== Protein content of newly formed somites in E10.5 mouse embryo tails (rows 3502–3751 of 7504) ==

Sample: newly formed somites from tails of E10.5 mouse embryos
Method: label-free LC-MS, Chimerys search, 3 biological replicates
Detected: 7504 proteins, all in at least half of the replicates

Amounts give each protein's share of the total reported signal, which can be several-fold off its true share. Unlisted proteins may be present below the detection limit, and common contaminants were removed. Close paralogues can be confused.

Mrps28 – Small ribosomal subunit protein bS1m — 19 ppm
Ube2q1 – Ubiquitin-conjugating enzyme E2 Q1 — 19 ppm
Ep300 – Histone acetyltransferase p300 — 19 ppm
Mphosph6 – M-phase phosphoprotein 6 — 19 ppm
Yeats2 – YEATS domain-containing protein 2 — 19 ppm
Znf687 – Zinc finger protein 687 — 19 ppm
Rpf1 – Ribosome production factor 1 — 19 ppm
Kif3a – Kinesin-like protein — 19 ppm
Arhgef12 – Rho guanine nucleotide exchange factor 12 — 19 ppm
Ngdn – Neuroguidin — 19 ppm
Ripk3 – Receptor-interacting serine/threonine-protein kinase 3 — 18 ppm
Tead1 – Putative uncharacterized protein — 18 ppm
Soat1 – O-acyltransferase — 18 ppm
Tubb4a – Tubulin beta-4A chain — 18 ppm
Kras – Kras protein — 18 ppm
Ascc1 – Activating signal cointegrator 1 complex subunit 1 — 18 ppm
Orc1 – Putative uncharacterized protein — 18 ppm
Fam91a1 – Protein FAM91A1 — 18 ppm
Sinhcaf – SIN3-HDAC complex-associated factor — 18 ppm
Taco1 – Translational activator of cytochrome c oxidase 1 — 18 ppm
Prxl2a – Putative uncharacterized protein — 18 ppm
Akt1s1 – Proline-rich AKT1 substrate 1 — 18 ppm
Wbp2 – Putative uncharacterized protein — 18 ppm
Nf1 – Neurofibromin — 18 ppm
Rai1 – Retinoic acid induced 1 — 18 ppm
Pycr1 – Pyrroline-5-carboxylate reductase 1, mitochondrial — 18 ppm
Psmd10 – 26S proteasome non-ATPase regulatory subunit 10 — 18 ppm
Tmem87a – Transmembrane protein 87A — 18 ppm
Mfge8 – Lactadherin — 18 ppm
Kank1 – KN motif and ankyrin repeat domains 1 — 18 ppm
Atp2c1 – Calcium-transporting ATPase — 18 ppm
1700037H04Rik – RIKEN cDNA 1700037H04 gene — 18 ppm
Atg4b – Cysteine protease — 18 ppm
Fcf1 – rRNA-processing protein FCF1 homolog — 18 ppm
Sord – Sorbitol dehydrogenase — 18 ppm
Vps52 – Vacuolar protein sorting 52 — 18 ppm
Syap1 – Synapse-associated protein 1 — 18 ppm
Sall3 – Sal-like protein 3 — 18 ppm
Chek2 – Serine/threonine-protein kinase Chk2 — 18 ppm
Iah1 – Isoamyl acetate-hydrolyzing esterase 1 homolog — 18 ppm
Med6 – Mediator of RNA polymerase II transcription subunit 6 — 18 ppm
Polr2d – DNA-directed RNA polymerase II subunit RPB4 — 18 ppm
Exoc1 – Exocyst complex component 1 — 18 ppm
Vps16 – Vacuolar protein sorting 16 (Yeast) — 18 ppm
Rsbn1 – Lysine-specific demethylase 9 — 18 ppm
Pmf1 – Polyamine-modulated factor 1 — 18 ppm
Mrpl22 – Large ribosomal subunit protein uL22m — 18 ppm
Hif1an – Hypoxia-inducible factor 1-alpha inhibitor — 18 ppm
Cox17 – Cytochrome c oxidase copper chaperone — 18 ppm
Thbs1 – Putative uncharacterized protein — 18 ppm
Bub1 – Mitotic checkpoint serine/threonine-protein kinase BUB1 — 18 ppm
Stxbp1 – Syntaxin-binding protein 1 — 18 ppm
Gse1 – Genetic suppressor element 1 — 18 ppm
Samd4b – Protein Smaug homolog 2 — 18 ppm
Prkag1 – Putative uncharacterized protein — 18 ppm
Cdk5 – Cyclin-dependent kinase 5, isoform CRA_c — 18 ppm
2410002F23Rik – RIKEN cDNA 2410002F23 gene — 18 ppm
Comt – Catechol O-methyltransferase — 18 ppm
Hira – Protein HIRA — 18 ppm
Bpgm – Bisphosphoglycerate mutase — 18 ppm
Emsy – BRCA2-interacting transcriptional repressor EMSY — 18 ppm
Znf385a – Zinc finger protein 385A — 18 ppm
Rnf7 – RING-box protein 2 — 18 ppm
Haus4 – HAUS augmin-like complex subunit 4 — 18 ppm
Tcf3 – Transcription factor E2-alpha — 18 ppm
Mvk – Mevalonate kinase — 18 ppm
Cd81 – CD81 antigen — 18 ppm
Thg1l – Probable tRNA(His) guanylyltransferase — 18 ppm
Cdc26 – Anaphase-promoting complex subunit CDC26 — 18 ppm
Plvap – Plasmalemma vesicle associated protein — 18 ppm
Pnpla8 – Calcium-independent phospholipase A2-gamma — 18 ppm
Mlst8 – Target of rapamycin complex subunit LST8 — 18 ppm
Ssbp3 – Single-stranded DNA-binding protein 3 — 18 ppm
Scoc – Short coiled-coil protein — 18 ppm
Gm50364 – Haloacid dehalogenase-like hydrolase domain-containing protein 2 — 18 ppm
Ifitm1 – Interferon-induced transmembrane protein 1 — 18 ppm
Polr3c – DNA-directed RNA polymerase III subunit RPC3 — 18 ppm
Suds3 – Sin3 histone deacetylase corepressor complex component SDS3 — 18 ppm
Dynll2 – Dynein light chain 2, cytoplasmic — 18 ppm
Vps11 – Vacuolar protein sorting-associated protein 11 homolog — 18 ppm
Cwf19l2 – CWF19-like protein 2 — 18 ppm
Sdcbp – Syntenin-1 — 18 ppm
Ndufaf1 – Complex I intermediate-associated protein 30, mitochondrial — 18 ppm
Trio – Triple functional domain protein — 17 ppm
Sh3glb2 – Endophilin-B2 — 17 ppm
Nfs1 – Cysteine desulfurase — 17 ppm
Nom1 – Nucleolar MIF4G domain-containing protein 1 — 17 ppm
Bag5 – BAG family molecular chaperone regulator 5 — 17 ppm
Acsl1 – Long-chain-fatty-acid--CoA ligase 1 — 17 ppm
Guk1 – Guanylate kinase — 17 ppm
Sptlc2 – Serine palmitoyltransferase 2 — 17 ppm
Slu7 – Pre-mRNA-splicing factor SLU7 — 17 ppm
Chd3 – Chromodomain helicase DNA-binding protein 3 — 17 ppm
Mrps18b – Small ribosomal subunit protein mS40 — 17 ppm
Nr2f2 – COUP transcription factor 2 — 17 ppm
Fmnl3 – Formin-like protein 3 — 17 ppm
Med15 – Mediator of RNA polymerase II transcription subunit 15 — 17 ppm
Rock1 – Rho-associated protein kinase 1 — 17 ppm
Lnpk – Endoplasmic reticulum junction formation protein lunapark — 17 ppm
Galk2 – Putative uncharacterized protein — 17 ppm
Wac – WW domain-containing adapter protein with coiled-coil — 17 ppm
Sparcl1 – SPARC-like protein 1 — 17 ppm
Fsd1 – Fibronectin type III and SPRY domain-containing protein 1 — 17 ppm
Znf830 – Zinc finger protein 830 — 17 ppm
Gfm2 – Ribosome-releasing factor 2, mitochondrial — 17 ppm
Mtf2 – Metal-response element-binding transcription factor 2 — 17 ppm
Arl6 – ADP-ribosylation factor-like protein 6 — 17 ppm
Chchd6 – MICOS complex subunit Mic25 — 17 ppm
Tulp3 – Tubby-related protein 3 — 17 ppm
Ripor1 – Rho family-interacting cell polarization regulator 1 — 17 ppm
Mrpl14 – Large ribosomal subunit protein uL14m — 17 ppm
Habp2 – Factor VII-activating protease — 17 ppm
Raf1 – RAF proto-oncogene serine/threonine-protein kinase — 17 ppm
Ung – Uracil-DNA glycosylase — 17 ppm
Rpia – Ribose-5-phosphate isomerase — 17 ppm
Prex1 – Phosphatidylinositol-3,4, 5-trisphosphate-dependent Rac exchange factor 1 — 17 ppm
Trappc5 – Trafficking protein particle complex subunit 5 — 17 ppm
Acss2 – Acetyl-coenzyme A synthetase, cytoplasmic — 17 ppm
Psmg4 – Proteasome assembly chaperone 4 — 17 ppm
Ppig – Peptidyl-prolyl isomerase G (Cyclophilin G) — 17 ppm
Triobp – TRIO and F-actin-binding protein — 17 ppm
Mcam – Cell surface glycoprotein MUC18 — 17 ppm
Dr1 – Putative uncharacterized protein — 17 ppm
Tanc1 – Tanc1 protein — 17 ppm
Auts2 – Autism susceptibility gene 2 protein homolog — 17 ppm
Gm49948 – Immunoglobulin superfamily member 5 — 17 ppm
Stxbp4 – Syntaxin-binding protein 4 — 17 ppm
Rbpms – RNA-binding protein with multiple splicing — 17 ppm
Cyth2 – Cytohesin-2 — 17 ppm
Bclaf3 – BCLAF1 and THRAP3 family member 3 — 17 ppm
Tfb1m – Dimethyladenosine transferase 1, mitochondrial — 17 ppm
Trappc12 – Trafficking protein particle complex subunit 12 — 17 ppm
Nuf2 – Kinetochore protein Nuf2 — 17 ppm
Eif2d – Eukaryotic translation initiation factor 2D — 17 ppm
Nsrp1 – Nuclear speckle splicing regulatory protein 1 — 17 ppm
Sptlc1 – Serine palmitoyltransferase 1 — 17 ppm
Rida – 2-iminobutanoate/2-iminopropanoate deaminase — 17 ppm
Hoxc10 – Homeobox protein Hox-C10 — 17 ppm
Wdr76 – WD repeat-containing protein 76 — 17 ppm
Cenpv – Centromere protein V — 17 ppm
Rrp7a – Putative uncharacterized protein — 17 ppm
Kctd12 – BTB/POZ domain-containing protein KCTD12 — 17 ppm
Herc2 – E3 ubiquitin-protein ligase HERC2 — 17 ppm
Cxxc1 – CXXC finger 1 (PHD domain), isoform CRA_f — 17 ppm
Vamp7 – Vesicle-associated membrane protein 7 — 17 ppm
Rad51 – DNA repair protein RAD51 homolog 1 — 17 ppm
Ttc3 – E3 ubiquitin-protein ligase TTC3 — 17 ppm
Prepl – Prolyl endopeptidase-like — 17 ppm
Pank2 – Pantothenate kinase 2, mitochondrial — 17 ppm
Mrpl43 – Large ribosomal subunit protein mL43 — 17 ppm
Gphn – Gephyrin — 17 ppm
Cnot7 – Putative uncharacterized protein — 17 ppm
Taf6 – Transcription initiation factor TFIID subunit 6 — 17 ppm
Slc27a3 – Long-chain fatty acid transport protein 3 — 17 ppm
Gpn1 – GPN-loop GTPase 1 — 17 ppm
Elp5 – Elongator complex protein 5 — 17 ppm
Hint2 – Histidine triad nucleotide binding protein 2 — 17 ppm
Ly75 – Lymphocyte antigen 75 — 17 ppm
Tmed4 – Transmembrane emp24 domain-containing protein 4 — 17 ppm
Lrrfip2 – Leucine-rich repeat flightless-interacting protein 2 — 17 ppm
Sik3 – Serine/threonine-protein kinase SIK3 — 17 ppm
Blm – Bloom syndrome protein homolog — 17 ppm
Mllt3 – Protein AF-9 — 17 ppm
C3 – Complement C3 — 17 ppm
Tbce – Tubulin-specific chaperone E — 17 ppm
Ncaph2 – Condensin-2 complex subunit H2 — 17 ppm
Vkorc1l1 – Vitamin K epoxide reductase complex subunit 1-like protein 1 — 17 ppm
Ddx10 – Probable ATP-dependent RNA helicase DDX10 — 17 ppm
Gpaa1 – GPI-anchor transamidase component GPAA1 — 17 ppm
Septin3 – Neuronal-specific septin-3 — 17 ppm
Gsn – Gelsolin, isoform CRA_c — 17 ppm
Stx5 – Syntaxin-5 — 17 ppm
Grpel2 – GrpE protein homolog 2, mitochondrial — 17 ppm
Nedd1 – Protein NEDD1 — 17 ppm
Exog – Nuclease EXOG, mitochondrial — 17 ppm
Prkd3 – Serine/threonine-protein kinase — 17 ppm
Nup210 – Nuclear pore membrane glycoprotein 210 — 17 ppm
Dmxl1 – DmX-like protein 1 — 17 ppm
Nectin2 – Nectin-2 — 17 ppm
Dbr1 – Lariat debranching enzyme — 17 ppm
Stxbp3 – Syntaxin-binding protein 3 — 16 ppm
Rtf2 – Putative uncharacterized protein — 16 ppm
Ppil3 – Peptidyl-prolyl cis-trans isomerase-like 3 — 16 ppm
Heph – Hephaestin — 16 ppm
Cabin1 – Calcineurin binding protein 1 — 16 ppm
Txnl4a – Thioredoxin-like protein 4A — 16 ppm
Taf10 – Transcription initiation factor TFIID subunit 10 — 16 ppm
Khnyn – Protein KHNYN — 16 ppm
Kif13b – Kinesin family member 13B — 16 ppm
Rfk – Riboflavin kinase — 16 ppm
Cep97 – Centrosomal protein of 97 kDa — 16 ppm
Nkrf – NF-kappa-B-repressing factor — 16 ppm
Espl1 – Espl1 protein — 16 ppm
Commd9 – COMM domain-containing protein 9 — 16 ppm
Tnrc6a – Trinucleotide repeat-containing gene 6A protein — 16 ppm
Mipep – Mitochondrial intermediate peptidase — 16 ppm
Babam1 – BRISC and BRCA1-A complex member 1 — 16 ppm
Med20 – Mediator of RNA polymerase II transcription subunit 20 — 16 ppm
Coasy – Bifunctional coenzyme A synthase — 16 ppm
Brox – BRO1 domain-containing protein BROX — 16 ppm
Sra1 – Steroid receptor RNA activator 1 — 16 ppm
Casc3 – Protein CASC3 — 16 ppm
Mrpl23 – Large ribosomal subunit protein uL23m — 16 ppm
Rab5b – small monomeric GTPase — 16 ppm
Tgm2 – Protein-glutamine gamma-glutamyltransferase 2 — 16 ppm
Asah1 – Putative uncharacterized protein — 16 ppm
Washc4 – WASH complex subunit 4 — 16 ppm
Wee1 – Wee1-like protein kinase — 16 ppm
Rnf113a2 – Ring finger protein 113A2 — 16 ppm
Smap – Small acidic protein — 16 ppm
Rbl1 – Retinoblastoma-like protein 1 — 16 ppm
Foxk1 – Forkhead box protein K1 — 16 ppm
Brat1 – BRCA1-associated ATM activator 1 — 16 ppm
Ranbp10 – Ran-binding protein 10 — 16 ppm
Lonp2 – Lon protease homolog 2, peroxisomal — 16 ppm
Cdh11 – Cadherin-11 — 16 ppm
Smap2 – Stromal membrane-associated protein 2 — 16 ppm
Ascc2 – Activating signal cointegrator 1 complex subunit 2 — 16 ppm
Pnisr – Arginine/serine-rich protein PNISR — 16 ppm
Rab11fip1 – Rab11 family-interacting protein 1 — 16 ppm
D8Ertd738e – Leydig cell tumor 10 kDa protein homolog — 16 ppm
Cracd – Capping protein-inhibiting regulator of actin dynamics — 16 ppm
Rufy1 – RUN and FYVE domain-containing protein 1 — 16 ppm
Raph1 – Ras association (RalGDS/AF-6) and pleckstrin homology domains 1 — 16 ppm
Polr1d – DNA-directed RNA polymerases I and III subunit RPAC2 — 16 ppm
Ppp1r9b – Neurabin-2 — 16 ppm
Mcts2 – Malignant T-cell-amplified sequence 2 — 16 ppm
Gng2 – Guanine nucleotide-binding protein G(I)/G(S)/G(O) subunit gamma-2 — 16 ppm
Cox15 – Heme A synthase COX15 — 16 ppm
Casp2 – Caspase-2 — 16 ppm
Plxnb1 – Plexin-B1 — 16 ppm
Haus1 – HAUS augmin-like complex subunit 1 — 16 ppm
Phf3 – PHD finger protein 3 — 16 ppm
Smarcd3 – SWI/SNF-related matrix-associated actin-dependent regulator of chromatin subfamily D member 3 — 16 ppm
Bcr – Breakpoint cluster region protein — 16 ppm
Naa30 – N-alpha-acetyltransferase 30 — 16 ppm
Rasa3 – Ras GTPase-activating protein 3 — 16 ppm
Slbp – Histone RNA hairpin-binding protein — 16 ppm
Tpmt – Thiopurine S-methyltransferase — 16 ppm
Mrps16 – Small ribosomal subunit protein bS16m — 16 ppm
COX1 – Cytochrome c oxidase subunit 1 — 16 ppm
Igfbp5 – Insulin-like growth factor binding protein 5, isoform CRA_a — 16 ppm
Dlg3 – Discs, large homolog 3 (Drosophila), isoform CRA_c — 16 ppm
Ubp1 – Upstream-binding protein 1 — 16 ppm
Cnnm3 – Metal transporter CNNM3 — 16 ppm
Cog6 – Conserved oligomeric Golgi complex subunit 6 — 16 ppm
Vps50 – Syndetin — 16 ppm
Septin10 – Septin 10 — 16 ppm
Ndufs4 – NADH dehydrogenase [ubiquinone] iron-sulfur protein 4, mitochondrial — 16 ppm
Lmo4 – LIM domain transcription factor LMO4 — 16 ppm